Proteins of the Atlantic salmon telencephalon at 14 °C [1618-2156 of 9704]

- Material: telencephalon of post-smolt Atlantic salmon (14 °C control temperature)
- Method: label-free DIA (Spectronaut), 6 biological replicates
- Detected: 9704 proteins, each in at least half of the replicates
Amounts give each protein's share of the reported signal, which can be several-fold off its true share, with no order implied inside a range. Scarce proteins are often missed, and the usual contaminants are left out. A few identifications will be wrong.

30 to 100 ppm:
gene	name
143B1	14-3-3 protein theta
5NT1A	Cytosolic 5-nucleotidase 1A
acadvl	Very long-chain specific acyl-CoA dehydrogenase, mitochondrial isoform X1
acoxl	Acyl-coenzyme A oxidase
acsl1	Long-chain-fatty-acid--CoA ligase
actb	Actin, cytoplasmic 1
anx11	Annexin
ANXA4	Annexin
AP1M1	AP-1 complex subunit mu-1
aqr	Intron-binding protein aquarius
arfp1	Arfaptin-1 isoform X1
arvcf	Armadillo repeat protein deleted in velo-cardio-facial syndrome isoform X1
asl	Argininosuccinate lyase
ATG7	Ubiquitin-like modifier-activating enzyme ATG7
atp2a3	Calcium-transporting ATPase
ATP5J	ATP synthase-coupling factor 6, mitochondrial
atxn2l	Ataxin-2-like protein isoform X1
BCAT1	Branched-chain-amino-acid aminotransferase
blmh	Bleomycin hydrolase
BRK1	Probable protein BRICK1
canx	Calnexin isoform X1
cap2	Adenylyl cyclase-associated protein 2 isoform X1
capns1	Calpain small subunit 1
CART	Cocaine- and amphetamine-regulated transcript precursor
cata	Catalase
CATD	Cathepsin D
CBX3	Chromobox protein homolog 3
cf115	Costars family protein ABRACL
cf12	Cofilin 2
CF125	Ubiquinol-cytochrome-c reductase complex assembly factor 2
Chmp2a	Charged multivesicular body protein 2a
CK054	Ester hydrolase C11orf54 homolog
clptm1	Cleft lip and palate transmembrane protein 1
CNDP1	Beta-Ala-His dipeptidase
col6a2	Collagen alpha-2(VI) chain
COR1A	Coronin
COX17	Cytochrome c oxidase copper chaperone
CPSF5	Cleavage and polyadenylation specificity factor subunit 5
cpsf6	Cleavage and polyadenylation specificity factor subunit 6
cpt2	Carnitine O-palmitoyltransferase 2, mitochondrial
crat	Carnitine O-acetyltransferase
CRHBP	Corticotropin-releasing factor-binding protein
CRYL1	Lambda-crystallin
CSK21	Casein kinase II subunit alpha
cssa12h12orf10	UPF0160 protein MYG1, mitochondrial
CTNB1	Catenin beta-1
ctnna1	Catenin alpha-1
DAD1	Dolichyl-diphosphooligosaccharide--protein glycosyltransferase subunit DAD1
DENR	Density-regulated protein
DHCA	carbonyl reductase (NADPH)
DHPR	Dihydropteridine reductase
dhx9	RNA helicase
DIRA2	GTP-binding protein Di-Ras2
DTYMK	dTMP kinase
dynlrb2	Dynein light chain roadblock
EHD4	EH domain-containing protein 4
eif3a	Eukaryotic translation initiation factor 3 subunit A
EIF3G	Eukaryotic translation initiation factor 3 subunit G
ELOB	Transcription elongation factor B polypeptide 2
enoph1	Enolase-phosphatase E1
eps15l1	Epidermal growth factor receptor substrate 15-like 1 isoform X1
ERLN2	Erlin-2
ESTD	S-formylglutathione hydrolase
ETBR2	Endothelin B receptor-like protein 2
faf2	FAS-associated factor 2
FAHD1	Fumarylacetoacetate hydrolase domain-containing protein 1
flt2	Flotillin
GBRL2	Gamma-aminobutyric acid receptor-associated protein-like 2
gdh3.1	glutamate dehydrogenase
gdi2	Rab GDP dissociation inhibitor
GFPT1	glutamine--fructose-6-phosphate transaminase (isomerizing)
gnmt	Glycine N-methyltransferase
GRB2	Growth factor receptor-bound protein 2
GSH0	GCS light chain
gsh1	Glutamate--cysteine ligase
GSTT1	glutathione transferase
H1X	Histone H1x
HINT1	Histidine triad nucleotide-binding protein 1
HNRPC	Heterogeneous nuclear ribonucleoprotein C-like isoform X1
HPCL1	Hippocalcin-like protein 1
IF5A1	Eukaryotic translation initiation factor 5A
ILEU	Leukocyte elastase inhibitor
IMPA1	Inositol-1-monophosphatase
ipo5	Importin-5
IR3IP	Immediate early response 3-interacting protein 1
ITB1	Integrin beta
KBL	2-amino-3-ketobutyrate coenzyme A ligase, mitochondrial
kbtbd11	Kelch repeat and BTB domain-containing protein 11
kctd4	BTB/POZ domain-containing protein KCTD4
kif1a	Kinesin-like protein KIF1A isoform X1
lmnb1	Lamin-B1
LOC100136385	Hyperosmotic glycine rich protein
LOC100194674	Oxidation resistance protein 1
LOC100194705	Methionine aminopeptidase 2
LOC100194734	Glutathione peroxidase
LOC100286671	FAD synthase
LOC100380644	calcium/calmodulin-dependent protein kinase
LOC100380675	Neural cell adhesion molecule L1-like protein isoform X1
LOC100380713	TRPM8 channel-associated factor homolog
LOC100380749	Hypoxia up-regulated protein 1
LOC100380848	Serine/threonine-protein phosphatase
LOC100380863	SLIT-ROBO Rho GTPase-activating protein 3 isoform X1
LOC106560432	Protein mago nashi homolog
LOC106560703	Nucleosome assembly protein 1-like 4 isoform X1
LOC106560888	Gigaxonin-like
LOC106561021	Dihydrolipoyl dehydrogenase
LOC106561176	Retinol dehydrogenase 12-like
LOC106561367	NADH dehydrogenase [ubiquinone] 1 alpha subcomplex subunit 9, mitochondrial-like
LOC106561640	Neuronal cell adhesion molecule-like isoform X1
LOC106561749	Homer protein homolog 2-like
LOC106561878	Bifunctional glutamate/proline--tRNA ligase-like isoform X1
LOC106561933	MAP kinase-activating death domain protein
LOC106561958	Prothrombin
LOC106562044	MTSS1-like protein isoform X1
LOC106562063	Adenine phosphoribosyltransferase
LOC106562152	Sorbitol dehydrogenase
LOC106562356	Importin-7-like
LOC106562677	Hepatoma-derived growth factor-related protein 3-like
LOC106562714	Tricarboxylate transport protein, mitochondrial-like
LOC106562888	Amino acid transporter
LOC106563043	Secretory carrier-associated membrane protein
LOC106563108	Corticotropin-releasing factor-binding protein
LOC106563191	S-adenosylmethionine synthase
LOC106563217	Protein KIAA1045 homolog isoform X1
LOC106563475	EH domain-containing protein 1-like
LOC106563517	60S acidic ribosomal protein P2
LOC106563701	Phosphofurin acidic cluster sorting protein 1-like
LOC106563948	Mothers against decapentaplegic homolog
LOC106564141	Protein tweety homolog
LOC106564348	Tether containing UBX domain for GLUT4-like
LOC106564395	Uncharacterized protein isoform X1
LOC106564860	Heterogeneous nuclear ribonucleoprotein Q isoform X1
LOC106564947	Phosphatidylinositol 5-phosphate 4-kinase type-2 beta
LOC106565165	Protein KIAA1045-like isoform X1
LOC106565326	Prolargin-like isoform X1
LOC106565409	Diacylglycerol kinase
LOC106565430	Gelsolin
LOC106565431	Advillin-like
LOC106565677	Methylosome protein 50-like
LOC106565849	Calcium-dependent secretion activator 1 isoform X6
LOC106566113	Copine-5
LOC106566142	Dynactin subunit 2-like
LOC106566255	Pyruvate dehydrogenase E1 component subunit beta
LOC106566333	Uncharacterized protein LOC106566333
LOC106566388	Transporter
LOC106566436	Crk-like protein
LOC106566441	Syntenin-1-like
LOC106566493	Plexin A3-like isoform X1
LOC106566707	Poly(RC)-binding protein 2-like isoform X1
LOC106566792	Protein bassoon-like isoform X1
LOC106566851	MICOS complex subunit MIC10
LOC106567057	Low-density lipoprotein receptor-related protein 1-like isoform X1
LOC106567059	dynamin GTPase
LOC106567067	Chromobox protein homolog 5-like
LOC106567382	Large neutral amino acids transporter small subunit 1-like
LOC106567519	Long-chain-fatty-acid--CoA ligase
LOC106567630	Heterogeneous nuclear ribonucleoprotein L-like isoform X1
LOC106567730	Cell adhesion molecule 1-like isoform X1
LOC106568098	Eukaryotic peptide chain release factor subunit 1
LOC106568190	Small G protein signaling modulator 1-like isoform X1
LOC106568327	Heterogeneous nuclear ribonucleoprotein D0-like isoform X1
LOC106568702	Sodium/potassium-transporting ATPase subunit beta
LOC106568741	UAP56-interacting factor
LOC106568852	Glypican-1-like
LOC106568901	Uncharacterized protein isoform X1
LOC106568976	Gelsolin-like
LOC106569141	Adhesion G protein-coupled receptor L2-like isoform X1
LOC106569219	Contactin-associated protein-like 2 isoform X1
LOC106569503	Anion exchange protein
LOC106569583	Cell adhesion molecule 3-like isoform X1
LOC106569686	Neurocan core protein-like
LOC106569776	Myelin basic protein
LOC106569807	non-specific serine/threonine protein kinase
LOC106569895	T-complex protein 1 subunit gamma
LOC106570010	Adaptin ear-binding coat-associated protein 1-like
LOC106570016	Microtubule-actin cross-linking factor 1-like isoform X1
LOC106570123	Chromosomal protein D1-like
LOC106570282	Ubiquitin-conjugating enzyme E2 E2-like
LOC106570395	Fatty acid-binding protein, liver-like
LOC106570504	Ras-related protein Rab-5A-like
LOC106570531	Transformer-2 protein homolog alpha-like
LOC106570672	Syntaxin-12-like
LOC106571136	Cerebellin-2-like
LOC106571204	Serine/threonine protein phosphatase 2A regulatory subunit
LOC106571213	Melanoma inhibitory activity protein 3-like isoform X1
LOC106571352	Protein LEG1 homolog
LOC106571395	Cation-independent mannose-6-phosphate receptor-like isoform X1
LOC106571574	Actin-related protein 10-like
LOC106572011	Dolichyl-diphosphooligosaccharide--protein glycosyltransferase 48 kDa subunit
LOC106572565	Synaptotagmin-6-like
LOC106572676	ADP-ribosylation factor
LOC106572696	Prostaglandin E synthase 3-like isoform X1
LOC106572714	Structural maintenance of chromosomes protein
LOC106572868	Adenosylhomocysteinase
LOC106572871	AMP deaminase 2-like
LOC106573039	5'-nucleotidase domain-containing protein 3-like
LOC106573083	Neuronal cell adhesion molecule-like isoform X1
LOC106573085	Contactin-1a-like
LOC106573423	DnaJ homolog subfamily A member 2-like
LOC106573576	Phosphatidylinositol 4-phosphate 5-kinase type-1 gamma-like isoform X1
LOC106573652	Septin
LOC106573702	Cadherin-13-like isoform X1
LOC106574046	Myosin-10-like
LOC106574100	Tumor protein p63-regulated gene 1-like protein
LOC106574285	glutaminase
LOC106574304	[tau protein] kinase
LOC106574421	Gamma-aminobutyric acid receptor subunit beta-3-like isoform X1
LOC106574534	Mitogen-activated protein kinase kinase kinase kinase 4-like isoform X1
LOC106574721	Calcipressin-1-like
LOC106575368	Transformer-2 protein homolog beta-like
LOC106575437	Nardilysin-like
LOC106575485	Polypyrimidine tract-binding protein 1-like isoform X1
LOC106575822	LanC-like protein 1
LOC106575823	Microtubule-associated protein
LOC106576152	10-formyltetrahydrofolate dehydrogenase
LOC106576158	Sulfotransferase
LOC106576215	CUGBP Elav-like family member 2 isoform X1
LOC106576286	Nuclear receptor-interacting protein 2-like
LOC106576751	Glutathione S-transferase kappa
LOC106576826	Nucleolysin TIAR-like isoform X1
LOC106576896	Eukaryotic translation initiation factor 3 subunit L
LOC106576963	Rap1 GTPase-GDP dissociation stimulator 1-like
LOC106576966	calcium/calmodulin-dependent protein kinase
LOC106576984	Isoaspartyl peptidase/L-asparaginase
LOC106577038	YLP motif-containing protein 1 isoform X1
LOC106577286	Cytohesin-2 isoform X1
LOC106577310	Protein FAM196A-like isoform X1
LOC106577393	Protein transport protein Sec31A-like isoform X1
LOC106577511	Apolipoprotein C-I-like
LOC106577561	Cell adhesion molecule 4-like isoform X1
LOC106577840	UPF0687 protein C20orf27 homolog
LOC106577952	Astrocytic phosphoprotein PEA-15
LOC106578174	Tripartite motif-containing protein 2-like isoform X1
LOC106578231	High mobility group protein B2-like
LOC106578367	Hydroxymethylglutaryl-CoA lyase, mitochondrial
LOC106578389	Contactin-associated protein-like 2 isoform X1
LOC106578489	Tissue factor
LOC106578529	WD repeat-containing protein 37-like
LOC106578644	Ubiquitin-like modifier-activating enzyme 5
LOC106578680	Protein FAM49B-like
LOC106578876	WW domain-binding protein 2-like
LOC106578921	Alpha-synuclein-like isoform X1
LOC106579122	Protein FAM171A2-like
LOC106579185	Myosin phosphatase Rho-interacting protein isoform X5
LOC106579259	MAGUK p55 subfamily member 2-like isoform X1
LOC106579597	5'-AMP-activated protein kinase subunit gamma-1-like isoform X1
LOC106579709	Abl interactor 1-like isoform X1
LOC106579779	Abhydrolase domain-containing protein 16A-like
LOC106579977	Endophilin-B2-like isoform X1
LOC106580095	Nucleoside diphosphate-linked moiety X motif 17
LOC106580364	CAP-Gly domain-containing linker protein 1-like isoform X1
LOC106580419	Bacteriophage SPP1 adsorption protein YueB-like isoform X1
LOC106580499	Low molecular weight neuronal intermediate filament-like
LOC106580783	Adapter molecule crk-like
LOC106580853	Serine/arginine-rich splicing factor 7-like isoform X1
LOC106580927	Succinate dehydrogenase [ubiquinone] cytochrome b small subunit
LOC106581034	Protein unc-119 homolog A-like
LOC106581048	Septin-5-like isoform X1
LOC106581221	non-specific serine/threonine protein kinase
LOC106581536	1,4-alpha-glucan-branching enzyme-like
LOC106581595	Haptoglobin-like
LOC106581902	ATP synthase-coupling factor 6, mitochondrial
LOC106582140	Septin
LOC106582180	BTB/POZ domain-containing protein KCTD4-like
LOC106582302	Ras-related protein Ral-B-like
LOC106582463	Interferon-inducible double-stranded RNA-dependent protein kinase activator A homolog
LOC106582605	Voltage-dependent calcium channel subunit alpha-2/delta-2-like
LOC106582708	Synaptotagmin
LOC106582757	CaM kinase-like vesicle-associated protein
LOC106583210	RuvB-like helicase
LOC106583219	Proliferation-associated protein 2G4-like
LOC106583332	ADP-ribosylation factor GTPase-activating protein 1-like isoform X1
LOC106583443	Inter-alpha-trypsin inhibitor heavy chain H3-like isoform X1
LOC106583462	Transforming protein RhoA-like
LOC106583499	Calcium-transporting ATPase
LOC106583638	10-formyltetrahydrofolate dehydrogenase
LOC106583712	Collagen alpha-1(II) chain isoform X1
LOC106583719	DNA replication licensing factor MCM2
LOC106583923	U1 small nuclear ribonucleoprotein 70 kDa
LOC106584198	Uncharacterized protein isoform X1
LOC106584354	non-specific serine/threonine protein kinase
LOC106584401	AP-3 complex subunit delta-1-like isoform X1
LOC106584530	AFG3-like protein 1
LOC106584721	Sulfide:quinone oxidoreductase, mitochondrial-like
LOC106584722	COP9 signalosome complex subunit 2-like isoform X1
LOC106584953	Spectrin beta chain
LOC106585027	Ras-related protein Rab-3
LOC106585138	non-specific serine/threonine protein kinase
LOC106585202	Succinyl-CoA:3-ketoacid-coenzyme A transferase
LOC106585469	Calcium-transporting ATPase
LOC106585515	RasGAP-activating-like protein 1 isoform X1
LOC106585548	U5 small nuclear ribonucleoprotein 200 kDa helicase
LOC106585601	AP2-associated protein kinase 1-like isoform X1
LOC106585677	Small G protein signaling modulator 1-like isoform X1
LOC106585705	26S proteasome non-ATPase regulatory subunit 12-like
LOC106586030	Guanine nucleotide-binding protein G(I)/G(S)/G(O) subunit gamma-13-like isoform X1
LOC106586164	Striatin-like isoform X1
LOC106586225	Cytoplasmic dynein 1 intermediate chain 2-like isoform X1
LOC106586372	Splicing factor 3B subunit 1 isoform X1
LOC106586642	Nectin-3-like isoform X1
LOC106586824	Collagen alpha-2(V) chain-like
LOC106587016	Glutamate receptor
LOC106587081	Ryanodine receptor 3-like isoform X1
LOC106587278	Skin secretory protein xP2-like
LOC106587288	Cadherin-11-like
LOC106587471	Tetraspanin
LOC106587741	U2 small nuclear ribonucleoprotein A'-like
LOC106587750	Tumor suppressor p53-binding protein 1-like
LOC106588233	Myelin basic protein
LOC106588338	Proteasome subunit beta
LOC106588439	Solute carrier family 2, facilitated glucose transporter member 1-like isoform X1
LOC106588535	Ras/Rap GTPase-activating protein SynGAP-like isoform X1
LOC106588635	AT-rich interactive domain-containing protein 1A-like isoform X1
LOC106588702	NADH dehydrogenase [ubiquinone] iron-sulfur protein 6, mitochondrial
LOC106588750	Biotinidase-like
LOC106588778	Organic cation transporter protein-like
LOC106588790	Cytosolic purine 5'-nucleotidase-like isoform X1
LOC106589122	Protein FAM91A1 isoform X1
LOC106589149	N-terminal EF-hand calcium-binding protein 1-like
LOC106589298	Vesicle-fusing ATPase
LOC106589402	Neurexin-1a-like isoform X1
LOC106589470	WW domain-binding protein 2-like
LOC106589656	Ras-related protein Rab-4
LOC106589661	PiggyBac transposable element-derived protein 5-like
LOC106589688	Adenylosuccinate synthetase
LOC106589825	hexokinase
LOC106589896	Nuclear protein localization protein 4 homolog isoform X1
LOC106589952	Prosaposin-like isoform X1
LOC106589958	Calpain-1 catalytic subunit-like
LOC106589959	Calpain-2 catalytic subunit-like
LOC106590292	Leukocyte elastase inhibitor-like
LOC106590340	Vesicle-associated membrane protein-associated protein A-like isoform X1
LOC106591689	4-aminobutyrate aminotransferase, mitochondrial-like
LOC106592115	Epsin-3-like isoform X1
LOC106592363	Dual specificity mitogen-activated protein kinase kinase 1-like
LOC106593034	STIP1 homology and U box-containing protein 1-like
LOC106593504	ELAV-like protein
LOC106593828	Translocation protein SEC63 homolog isoform X1
LOC106594695	Glycerol-3-phosphate dehydrogenase
LOC106594751	asparaginase
LOC106596229	Proteasome-associated protein ECM29 homolog
LOC106596289	40S ribosomal protein S8
LOC106596941	Huntingtin-like isoform X1
LOC106597631	Calcium/calmodulin-dependent protein kinase type II subunit delta-like
LOC106598398	Spectrin beta chain, non-erythrocytic 1-like
LOC106598722	Protein phosphatase 1A isoform X1
LOC106599117	Glycogen debranching enzyme
LOC106599122	Uncharacterized protein si:ch211-153l6.6 isoform X1
LOC106599166	Aspartyl/asparaginyl beta-hydroxylase-like isoform X1
LOC106599287	Biliverdin reductase A-like
LOC106599488	Pitrilysin metalloproteinase 1
LOC106599529	receptor protein-tyrosine kinase
LOC106599530	Glypican-1-like
LOC106599582	Carbonic anhydrase-related protein-like isoform X1
LOC106599798	Microtubule-associated protein RP/EB family member 2-like isoform X1
LOC106600054	Glutamate decarboxylase 1-like isoform X1
LOC106600149	Phosphatidylinositol 4-phosphate 5-kinase type-1 gamma-like isoform X1
LOC106600493	Cell adhesion molecule 3-like isoform X1
LOC106600930	Calmodulin-regulated spectrin-associated protein 3-like isoform X1
LOC106600990	116 kDa U5 small nuclear ribonucleoprotein component
LOC106601145	BAI1-associated protein 3-like
LOC106601422	THO complex subunit 4-like isoform X1
LOC106601425	Ras-related protein Rab-37-like isoform X1
LOC106601542	Leucine-rich repeat-containing protein 4B-like
LOC106601562	Eukaryotic translation initiation factor 3 subunit D
LOC106601595	dynamin GTPase
LOC106601783	Gephyrin-like
LOC106601798	Neuronal-specific septin-3-like isoform X3
LOC106602086	Ankyrin-2-like
LOC106602109	Huntingtin-like
LOC106602337	protein-histidine N-methyltransferase
LOC106602389	High mobility group protein B2-like isoform X1
LOC106602545	Oxysterol-binding protein
LOC106602756	Succinate--CoA ligase
LOC106602948	High mobility group protein B3-like isoform X1
LOC106603049	Matrin-3-like
LOC106603088	Heterogeneous nuclear ribonucleoprotein U-like protein 1 isoform X1
LOC106603118	Spectrin beta chain
LOC106603358	Tubulin polymerization-promoting protein family member 3-like
LOC106603362	Platelet-activating factor acetylhydrolase IB subunit beta-like
LOC106603382	Neuroligin-3-like isoform X1
LOC106603456	Protein-serine/threonine kinase
LOC106603458	AP complex subunit beta
LOC106603641	Microtubule-associated protein RP/EB family member 3-like isoform X1
LOC106603645	Dihydropyrimidinase-related protein 5-like isoform X1
LOC106603690	Serine/arginine-rich splicing factor 7-like isoform X2
LOC106603747	GATS-like protein 2
LOC106603950	14-3-3 protein gamma-1-like
LOC106604328	BTB/POZ domain-containing protein KCTD12-like
LOC106604595	Nucleophosmin
LOC106604792	Protocadherin alpha-C2-like
LOC106605058	ER membrane protein complex subunit 2
LOC106605326	Semaphorin-7A-like
LOC106605341	Chondroitin sulfate proteoglycan 5-like isoform X1
LOC106605492	Glutamate receptor
LOC106605617	Amyloid-like protein 1 isoform X1
LOC106605645	Aldehyde dehydrogenase, mitochondrial-like
LOC106605923	40S ribosomal protein S27
LOC106605942	Uncharacterized protein
LOC106606243	Rho GTPase-activating protein 44-like
LOC106606314	Hepatocyte growth factor-regulated tyrosine kinase substrate
LOC106606379	GTPase HRas-like
LOC106606461	cAMP-dependent protein kinase type I-beta regulatory subunit-like
LOC106606585	TOM1-like protein 2
LOC106606702	Cytoplasmic phosphatidylinositol transfer protein 1-like
LOC106606839	cAMP-dependent protein kinase
LOC106606880	TBC1 domain family member 17-like
LOC106606967	Rho GDP-dissociation inhibitor 1-like isoform X2
LOC106606976	Ras-related protein Rab-37-like isoform X1
LOC106607160	Aconitate hydratase, mitochondrial
LOC106607298	Serine/threonine-protein phosphatase 2A 55 kDa regulatory subunit B
LOC106607654	Uridine diphosphate glucose pyrophosphatase-like
LOC106607728	5'-nucleotidase domain-containing protein 1-like isoform X1
LOC106607850	CAD protein
LOC106607941	Protein SOGA3-like
LOC106608062	1-phosphatidylinositol 4,5-bisphosphate phosphodiesterase
LOC106608771	Cornifelin homolog B-like
LOC106608931	Arrestin red cell isoform 1-like
LOC106608973	FACT complex subunit
LOC106609227	Dynamin-1-like protein isoform X1
LOC106609239	Aldose reductase-like
LOC106609412	NADH-cytochrome b5 reductase
LOC106609565	Ankyrin repeat and sterile alpha motif domain-containing protein 1B-like
LOC106609839	Ras-related protein Rab-21
LOC106609894	DNA-directed RNA polymerase II subunit 1-like
LOC106609944	Oxysterol-binding protein
LOC106610570	Dihydropyrimidinase-related protein 1-like
LOC106610655	Calcipressin-2-like
LOC106611283	Cysteine-rich protein 2-like
LOC106611399	Dynactin subunit 1-like
LOC106611414	Acetylserotonin O-methyltransferase-like
LOC106611454	Atlastin-1-like isoform X1
LOC106611560	Glutamate receptor
LOC106611715	Transmembrane protein 35-like
LOC106612112	Serine/threonine-protein phosphatase
LOC106612536	Alpha-2-macroglobulin-like
LOC106612653	Rap1 GTPase-activating protein 2-like isoform X1
LOC106612686	A-kinase anchor protein 12-like
LOC106612814	Flotillin
LOC106612829	phosphoserine phosphatase
LOC106612871	Tripartite motif-containing protein 3-like isoform X1
LOC106612885	Olfactory marker protein-like
LOC106612894	Neurobeachin-like isoform X1
LOC106612982	Trafficking protein particle complex subunit
LOC106613017	Isobutyryl-CoA dehydrogenase, mitochondrial-like
LOC106613326	Beta-arrestin-1 isoform X1
LOC106613507	protein-tyrosine-phosphatase
LOC106613511	Dynamin-like 120 kDa protein, mitochondrial
LOC106613701	Amino acid transporter
LOC106613775	Dual specificity mitogen-activated protein kinase kinase 2
LOC106613894	ELAV-like protein
lrrc47	Leucine-rich repeat-containing protein 47
LSM3	U6 snRNA-associated Sm-like protein LSm3
lum	Lumican isoform X1
MARCS	Myristoylated alanine-rich C-kinase substrate
MARE3	Microtubule-associated protein RP/EB family member 3
MCAT	Mitochondrial carnitine/acylcarnitine carrier protein
mcp	Membrane cofactor protein isoform X1
MEPD	Thimet oligopeptidase
MLP3B	Microtubule-associated proteins 1A/1B light chain 3B
MRP	MARCKS-related protein
mtx2	Metaxin-2 isoform X1
MVP	Major vault protein
NB5R1	NADH-cytochrome b5 reductase
NEC2	Neuroendocrine convertase 2
nfasc	Neurofascin isoform X1
NH2L1	Ribonucloprotein
NIT2	Nitrilase homolog 2
NKCC1a	Na/K/2Cl co-transporter
ntrk2	Tyrosine-protein kinase receptor
nudt2	Bis(5'-nucleosyl)-tetraphosphatase [asymmetrical]
NUDT5	ADP-sugar pyrophosphatase
P5CS	Delta-1-pyrroline-5-carboxylate synthase
PA2G4	Proliferation-associated protein 2G4
PAHX	phytanoyl-CoA dioxygenase
PAK3	non-specific serine/threonine protein kinase
pdk1	Protein-serine/threonine kinase
pdpr	Pyruvate dehydrogenase phosphatase regulatory subunit, mitochondrial
pfkfb2	6-phosphofructo-2-kinase/fructose-2, 6-bisphosphatase 2 isoform X1
pgrmc2	Membrane-associated progesterone receptor component 2
phyhd1	Phytanoyl-CoA dioxygenase domain-containing protein 1
PLAP	Phospholipase A-2-activating protein
PLST	Plasticin
pmvk	Phosphomevalonate kinase
ppid	Peptidyl-prolyl cis-trans isomerase D-like
PPIH	Peptidyl-prolyl cis-trans isomerase
PPM1G	Phosphatase 1G
ppp1cc	Serine/threonine-protein phosphatase
PRDX4	Peroxiredoxin-4
prkar2b	cAMP-dependent protein kinase type II-beta regulatory subunit
PROSC	Pyridoxal phosphate homeostasis protein
prxl2b	Prostamide/prostaglandin F synthase
PSME2	Proteasome activator complex subunit 2
ptbp2	Polypyrimidine tract-binding protein 2 isoform X1
ptpn5	protein-tyrosine-phosphatase
pvrl1	Nectin-1
RAB10	Ras-related protein Rab-10
rala	Ras-related protein Ral-A
RDH12	Retinol dehydrogenase 12
RET1	Proto-oncogene tyrosine-protein kinase receptor Ret
RL28	60S ribosomal protein L28
rltpr	Leucine-rich repeat-containing protein 16C
rpl18a	Large ribosomal subunit protein eL20
rpl19	Ribosomal protein L19
rpl28	60S ribosomal protein L28
RS17	40S ribosomal protein S17
RS21	40S ribosomal protein S21
RS26	40S ribosomal protein S26
RS5	40S ribosomal protein S5
RSMB	Small nuclear ribonucleoprotein-associated protein
rsu1	Ras suppressor protein 1 isoform X1
rufy3	Protein RUFY3 isoform X1
ruvbl2	RuvB-like helicase
RUXE	Small nuclear ribonucleoprotein E
RUXG	Small nuclear ribonucleoprotein G
SC11A	Signal peptidase complex catalytic subunit SEC11
SC61G	Protein transport protein Sec61 subunit gamma
SCPDH	Probable saccharopine dehydrogenase
sdr39u1	Epimerase family protein SDR39U1
sf3b3	Splicing factor 3B subunit 3
SMD2	Small nuclear ribonucleoprotein Sm D2
spata20	Spermatogenesis-associated protein 20
ssr1	Translocon-associated protein subunit alpha
STML2	Stomatin-like protein 2
th	Tyrosine 3-monooxygenase
THIO	Thioredoxin
TKT	Transketolase
tmco1	Calcium load-activated calcium channel
TOM40	Mitochondrial import receptor subunit TOM40 homolog
tpd52l1	Tumor protein D53 isoform X1
TPM4	Tropomyosin alpha-4 chain
TXD14	Thioredoxin domain-containing protein 14
UBC9B	SUMO-conjugating enzyme UBC9-B
ufm1	Ubiquitin-fold modifier 1
vac14	Protein VAC14 homolog
VAPA	VAMP (Vesicle-associated membrane protein)-associated protein A isoform X2
VATD	V-type proton ATPase subunit D
yars	Tyrosine--tRNA ligase
ykt6	Synaptobrevin homolog YKT6 isoform X1